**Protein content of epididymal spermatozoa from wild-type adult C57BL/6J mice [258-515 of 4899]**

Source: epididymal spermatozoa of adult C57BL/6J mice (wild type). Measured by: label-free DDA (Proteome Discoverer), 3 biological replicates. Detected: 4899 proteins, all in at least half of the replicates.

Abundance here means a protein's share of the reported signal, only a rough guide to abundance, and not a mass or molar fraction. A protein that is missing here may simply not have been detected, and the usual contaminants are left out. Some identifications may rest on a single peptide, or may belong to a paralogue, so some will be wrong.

258. Ppib [P24369]  0.058%
259. Krt8 [P11679]  0.057%
260. Niban1 [Q3UW53]  0.057%
261. Dnah10 [D3YYQ8]  0.056%
262. Odad2 [B2RY50]  0.056%
263. Phospho1 [Q8R2H9]  0.055%
264. Psma3 [O70435]  0.055%
265. Efcab6 [Q6P1E8]  0.055%
266. Prdx6b [Q8BG37]  0.055%
267. Krt19 [P19001]  0.055%
268. Psmc5 [P62196]  0.055%
269. Psma4 [Q9R1P0]  0.055%
270. Psmd11 [Q8BG32]  0.054%
271. Aldh9a1 [Q9JLJ2]  0.054%
272. Anxa6 [P14824]  0.054%
273. Usp7 [F8VPX1]  0.054%
274. Gstp1 [P19157]  0.054%
275. Ppp2r1a [Q76MZ3]  0.054%
276. Pdha1 [P35486]  0.054%
277. Oxsm [Q9D404]  0.053%
278. Adam6a [B2RSY5]  0.053%
279. Slc16a7 [O70451]  0.053%
280. Nipsnap3a [G3X8S9]  0.053%
281. Csnk1g2 [Q8BVP5]  0.053%
282. Psma5 [Q9Z2U1]  0.052%
283. Psmc3 [O88685]  0.052%
284. Pdia4 [A0A0R4J0Z1]  0.052%
285. Anxa13 [Q99JG3]  0.052%
286. Tkt [P40142]  0.051%
287. Psmb4 [P99026]  0.051%
288. Scamp2 [A0A1L1SUU4]  0.051%
289. Gatd3 [Q9D172]  0.05%
290. Vars1 [Q9Z1Q9]  0.05%
291. Cand1 [Q6ZQ38]  0.05%
292. G6pdx [Q00612]  0.05%
293. Bpgm [P15327]  0.049%
294. Cox5a [P12787]  0.049%
295. Ndufa10 [Q99LC3]  0.049%
296. Pgd [Q9DCD0]  0.049%
297. Atp5pb [Q9CQQ7]  0.049%
298. Akr7a2 [Q8CG76]  0.049%
299. Lmnb2 [A0A0R4J0Q5]  0.048%
300. Atp1b3 [P97370]  0.048%
301. Gm4787 [B2RUD9]  0.048%
302. Slc2a5 [Q9WV38]  0.048%
303. Ces5a [Q6AW46]  0.048%
304. Glipr1l1 [Q9DAG6]  0.047%
305. Adh5 [P28474]  0.047%
306. Alad [P10518]  0.047%
307. Npc2 [Q9Z0J0]  0.046%
308. Psmd3 [P14685]  0.046%
309. Uba1 [Q02053]  0.046%
310. Spam1 [P48794]  0.046%
311. Psmd12 [Q9D8W5]  0.046%
312. Pacrg [Q9DAK2]  0.046%
313. Odad4 [Q9D4B2]  0.046%
314. Psmb7 [P70195]  0.046%
315. Pebp4 [Q9D9G2]  0.046%
316. Acat2 [Q8CAY6]  0.046%
317. Cltc [Q68FD5]  0.046%
318. Tf [Q921I1]  0.046%
319. Cbr1 [P48758]  0.046%
320. Catspere1 [A0A5F8MPP5]  0.046%
321. Nherf1 [P70441]  0.045%
322. Prkar1a [Q9DBC7]  0.045%
323. Ptges [Q9JM51]  0.045%
324. Znf551 [B2RUI1]  0.045%
325. Uggt1 [Q6P5E4]  0.045%
326. Spag6 [Q3V0U9]  0.045%
327. Uqcr10 [Q8R1I1]  0.044%
328. Fscb [E9QJV1]  0.044%
329. Trav15n-1 [A0A0G2JGU6]  0.044%
330. Aldh2 [P47738]  0.044%
331. Gstm5 [P48774]  0.043%
332. Psmb1 [O09061]  0.043%
333. Dynll2 [Q9D0M5]  0.043%
334. Fabp9 [A0A0A6YXI2]  0.043%
335. Pdzk1 [A0A0R4J1V0]  0.043%
336. Kcnj14 [Q8JZN3]  0.042%
337. Man2c1 [Q91W89]  0.042%
338. Rab14 [Q91V41]  0.042%
339. Q8BPC6, Probable isocitrate dehydrogenase [NAD] gamma 2, mitochondrial  0.042%
340. Lcn5 [A2AJB7]  0.042%
341. Ropn1 [Q9ESG2]  0.042%
342. Vim [P20152]  0.042%
343. Prss46 [Q5M8S2]  0.042%
344. Syngr4 [Q9Z1L2]  0.041%
345. Cotl1 [Q9CQI6]  0.041%
346. Trim69 [Q80X56]  0.041%
347. Serpina1f [G3X9Z5]  0.041%
348. Apoo [Q9DCZ4]  0.041%
349. Dlst [Q9D2G2]  0.04%
350. Atp5f1e [P56382]  0.04%
351. Psmb2 [Q9R1P3]  0.04%
352. Acot7 [E9PYH2]  0.04%
353. Eprs1 [Q8CGC7]  0.04%
354. H3-3a [P84244]  0.04%
355. Ndufb9 [Q9CQJ8]  0.039%
356. Dnali1 [Q8BVN8]  0.039%
357. Anxa2 [P07356]  0.039%
358. Hsd17b8 [P50171]  0.039%
359. Cfap45 [Q9D9U9]  0.038%
360. Aco1 [P28271]  0.038%
361. Ndufa8 [Q9DCJ5]  0.038%
362. Dnah3 [A0A140LIN9]  0.038%
363. Phb1 [P67778]  0.038%
364. Dnah7c [A0A087WR13]  0.038%
365. Ganab [Q8BHN3]  0.038%
366. Prps1l3 [G3UXL2]  0.038%
367. Pgam1 [Q9DBJ1]  0.038%
368. Uqcrh [P99028]  0.038%
369. Atp8b3 [Q6UQ17]  0.037%
370. Hyou1 [Q9JKR6]  0.037%
371. Immt [Q8CAQ8]  0.037%
372. Dync1h1 [Q9JHU4]  0.037%
373. Dnah6 [E9Q0B6]  0.037%
374. Naxe [Q8K4Z3]  0.037%
375. Hsd17b12 [O70503]  0.037%
376. Adh1 [P00329]  0.037%
377. Erp44 [Q9D1Q6]  0.036%
378. Ugp2 [Q91ZJ5]  0.036%
379. Psma7 [Q9Z2U0]  0.036%
380. Blmh [Q8R016]  0.036%
381. Psmd7 [P26516]  0.036%
382. Nme8 [Q715T0]  0.036%
383. Atp5me [Q06185]  0.036%
384. Ptpa [P58389]  0.036%
385. Mia3 [A0A0R4J2D3]  0.035%
386. Psmd6 [Q99JI4]  0.035%
387. Apoh [Q01339]  0.035%
388. Atp5f1d [Q9D3D9]  0.035%
389. Tssk1b [Q61241]  0.035%
390. Csnk2a2 [O54833]  0.035%
391. Afg3l2 [Q8JZQ2]  0.035%
392. Slc25a20 [Q9Z2Z6]  0.035%
393. H1-3 [P43277]  0.034%
394. Ndufa12 [Q7TMF3]  0.034%
395. Ppm1a [P49443]  0.034%
396. Gdi2 [Q61598]  0.034%
397. Pdxdc1 [A0A0R4J034]  0.034%
398. Ltf [P08071]  0.033%
399. Vdac2 [G3UX26]  0.033%
400. Calm2 [P0DP27]  0.033%
401. Arhgdia [Q99PT1]  0.033%
402. Pcx [G5E8R3]  0.033%
403. H2bc3 [Q64475]  0.033%
404. Amdhd2 [F7CUP3]  0.033%
405. G6pd2 [P97324]  0.033%
406. Hyal5 [Q812F3]  0.033%
407. Cyb5r3 [Q9DCN2]  0.032%
408. Adam5 [F6S1B5]  0.032%
409. Rab11b [P46638]  0.032%
410. Txndc2 [A0A3B2W416]  0.032%
411. Eci1 [P42125]  0.032%
412. Ndufaf2 [Q59J78]  0.032%
413. Atp6v1a [P50516]  0.031%
414. Rsph6a [Q8CDR2]  0.031%
415. Prss39 [O70169]  0.031%
416. Prss21 [Q9JHJ7]  0.031%
417. Ndufs3 [Q9DCT2]  0.031%
418. Hdac6 [Q9Z2V5]  0.031%
419. Dhrs1 [Q99L04]  0.031%
420. Cfap57 [Q9D180]  0.03%
421. Srrm1 [F6T4M4]  0.03%
422. C3 [P01027]  0.03%
423. Tekt3 [Q6X6Z7]  0.03%
424. Rps18 [S4R1N6]  0.03%
425. Nsfl1c [Q9CZ44]  0.03%
426. Rhoa [Q9QUI0]  0.03%
427. Lypd10 [Q810N3]  0.03%
428. Lman2 [Q9DBH5]  0.029%
429. Bcap31 [Q61335]  0.029%
430. Rpn1 [Q91YQ5]  0.029%
431. Akr1a1 [Q9JII6]  0.029%
432. Nagk [Q9QZ08]  0.029%
433. Garin3 [Q5STT6]  0.029%
434. Flna [Q8BTM8]  0.029%
435. Acad9 [Q8JZN5]  0.029%
436. Dbi [P31786]  0.029%
437. Ndufs2 [Q91WD5]  0.029%
438. Ace3 [D0G895]  0.029%
439. Dnah2 [D3Z667]  0.028%
440. Eef1d [A0A0R4J1E2]  0.028%
441. Lmna [P48678]  0.028%
442. Cfap20 [Q8BTU1]  0.028%
443. SPMIP6 [Q2MH31]  0.028%
444. Naxd [Q9CZ42]  0.028%
445. Serpina1a [P07758]  0.028%
446. Glud1 [P26443]  0.028%
447. Csnk1a1 [H7BXB1]  0.028%
448. Muc5b [E9Q5I3]  0.028%
449. Dpp3 [Q99KK7]  0.028%
450. Cbr4 [Q91VT4]  0.027%
451. Ptchd3 [Q0EEE2]  0.027%
452. Phb2 [O35129]  0.027%
453. Ndufb7 [Q9CR61]  0.027%
454. Pgp [Q8CHP8]  0.027%
455. Cyb5b [Q9CQX2]  0.027%
456. Rcn1 [Q05186]  0.027%
457. Ptgr1 [Q91YR9]  0.027%
458. Adam2 [Q60718]  0.027%
459. Insl6 [Q9QY05]  0.027%
460. Ahnak [E9Q616]  0.027%
461. Wdr1 [O88342]  0.027%
462. Slc25a10 [Q9QZD8]  0.027%
463. Lta4h [P24527]  0.027%
464. Ghitm [Q91VC9]  0.027%
465. Myo6 [E9PVU0]  0.026%
466. Npepps [Q11011]  0.026%
467. Tekt2 [Q922G7]  0.026%
468. Slc25a5 [P51881]  0.026%
469. Prkcsh [O08795]  0.026%
470. Ndufb4 [Q9CQC7]  0.026%
471. Pudp [Q9D5U5]  0.026%
472. Prss54 [A6H685]  0.026%
473. Ccdc200 [A0A1B0GSX1]  0.026%
474. Mecr [Q9DCS3]  0.026%
475. Glipr1l2 [Q9CQ35]  0.026%
476. Manf [Q80ZP8]  0.026%
477. Ndufa9 [A0A0R3P9C8]  0.026%
478. Psmd4 [O35226]  0.025%
479. Rps3 [P62908]  0.025%
480. Pcmt1 [E0CYV0]  0.025%
481. Pygl [Q9ET01]  0.025%
482. Ranbp17 [Q99NF8]  0.025%
483. Tpt1 [P63028]  0.025%
484. Oxct1 [Q9D0K2]  0.025%
485. Gm2a [Q60648]  0.025%
486. Ywhae [P62259]  0.025%
487. Fundc2b [Q9D9Q3]  0.025%
488. Rsph9 [Q9D9V4]  0.025%
489. Dnah12 [Q3V0Q1]  0.025%
490. Sars1 [P26638]  0.025%
491. Ergic1 [A0A494BAK4]  0.025%
492. Micos13 [Q8R404]  0.025%
493. Oplah [Q8K010]  0.025%
494. Psmb3 [Q9R1P1]  0.025%
495. Hspa4 [Q3U2G2]  0.025%
496. Cfl1 [P18760]  0.025%
497. Tssk4 [Q9D411]  0.025%
498. Sh3bgrl3 [Q91VW3]  0.025%
499. Adam6b [Q6IMH7]  0.025%
500. Mmel1 [B1AS15]  0.025%
501. Ppa2 [Q91VM9]  0.025%
502. Cap1 [P40124]  0.024%
503. Huwe1 [Q7TMY8]  0.024%
504. Bpi [Q67E05]  0.024%
505. Psmd13 [Q9WVJ2]  0.024%
506. Art3 [E9QNU1]  0.024%
507. Trim25 [Q5SU71]  0.024%
508. Hint1 [P70349]  0.024%
509. Psma8 [Q9CWH6]  0.024%
510. Htra2 [D3YX27]  0.024%
511. Spint5 [Q32ZM2]  0.024%
512. Adam4 [Q8CGQ2]  0.024%
513. Strada [Q3UUJ4]  0.024%
514. Rars1 [Q9D0I9]  0.024%
515. Uchl1 [Q9R0P9]  0.024%